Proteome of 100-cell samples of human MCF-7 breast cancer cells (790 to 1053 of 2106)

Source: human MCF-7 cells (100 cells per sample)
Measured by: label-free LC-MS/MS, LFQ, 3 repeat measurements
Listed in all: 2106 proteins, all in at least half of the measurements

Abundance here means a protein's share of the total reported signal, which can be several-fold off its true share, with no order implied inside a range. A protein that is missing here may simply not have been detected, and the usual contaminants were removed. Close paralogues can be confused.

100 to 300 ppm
ABCF1
ABCF3
ACAA2
ACOT13
ACOT7
ADAR
AHCYL1/AHCYL2
ALDH3A2
ALDH9A1
ALYREF
ANP32E
ANXA7
AP1M1
AP2B1
AP2M1
AP3D1
APMAP
ARF1/ARF3
ARL3
ARPC3
ARPC5
ATL3
ATP5F1D
ATP5PB
ATP5PO
BAG6
BLMH
BRI3BP/ARHGEF17
BUB3
CAPNS1
CASP6
CCNB1
CD47
CDK5
CHMP4B
CMAS
CNOT1
CNOT7
COG2
COPG1
COPS4
CORO7
COX5B
CPNE1
CPSF3
CPSF6
CPT1A
CSRP1
CTPS1
CTPS2
CUL4B
CYB5B
CYB5R3
CYC1
CYFIP1/CYFIP2
CYRIB
DARS2
DECR1
DHCR7
DHTKD1
DHX36
DIABLO
DNAAF5
DNAJA1
DNAJB11
DNAJC7
DNAJC8
DNMT1
DNPH1
DPM1
DRG1
DTD1
DYNC1I2
DYNC1LI1
EEF2K
EIF2A
EIF4B
ESYT1
ESYT2
FAM98C
FBL
FUS/TAF15
GAK
GALK1
GATD3
GGCT
GGH
GLUD1/GLUD2
GPD2
GPS1
GPX4
GRB2
GSTK1
GTF3C4
HACD3
HDHD2
HIBADH
HM13
HNRNPUL1
HSD17B10
HSPA14
HSPA4L
HTATSF1
HUWE1
IDE
INPP4B
INTS5
IPO4
IPO9
ITGB1
JUP
KHSRP
LAMTOR1
LIG3
LMAN2
LRBA
LSM8
LUC7L3
MACROD1
MCCC2
ME1
MEAK7
METAP2
MIF
MOGS
MPST
MRE11
MRPS27
MTA2
MTREX
MYBBP1A
MYO6
NAP1L4
NAPA
NAT10
NBEAL2
NCAPH
NDUFA5
NDUFA9
NDUFS3
NDUFV1
NFKB1
NHERF1
NHP2
NIF3L1
NOP56
NSDHL
NSF
NUP210
OGDH/OGDHL
OGFR
PAAF1
PDHB
PDXDC1
PDXK
PES1
PFAS
PGAM5
PGRMC1
PITPNB
PNN
POLD1
POLD2
POR
PPA1
PPA2
PPP1CC
PPP2R2A
PPP2R5D
PPP2R5E
PPP3CA/PPP3CB
PPP4C
PPP4R3A
PPP5C
PPP6R3
PPT1
PRDX5
PREX1
PRIM2
PRKAR1A
PRKCD
PRMT3
PRMT5
PSMB7
PSMD14
PSMD8
PSME2
PUS7
QNG1
RAB10
RAB13
RAB2A/RAB2B
RAB5A
RAD23A
RALY
RANBP1
RBM4/RBM4B
RCC1
RCN1
RO60
RPA1
RPS24
SAFB
SART3
SCAMP2
SDHA
SEC23A
SEC23B
SEC23IP
SEC24C
SEC31A
SELENOO
SEPTIN9
SFXN1
SHTN1
SLC25A13
SLC2A1
SLC4A1AP
SMC2
SMS
SNRPA
SNRPB2
SNX1
SNX27
SNX5
SPR
SPTBN2
SRP54
SRRM2
SRSF2
SSR4
STAU1
STXBP2
SUCLG2
SUPT6H
SYNE2
TARDBP
TBCB
TBCD
TCERG1
THOC3
TIA1/TIAL1
TMEM109
TMOD3
TNPO3
TOMM40
U2SURP
UBA2
UBE2I
UBE2K
UBE2L3/UBE2L5
UMPS
USO1
USP32/USP6
USP39
VAPA
VCL
VPS29
WASHC5
XPNPEP1
XPO7
XPOT
ZC3H15
ZNG1B/ZNG1A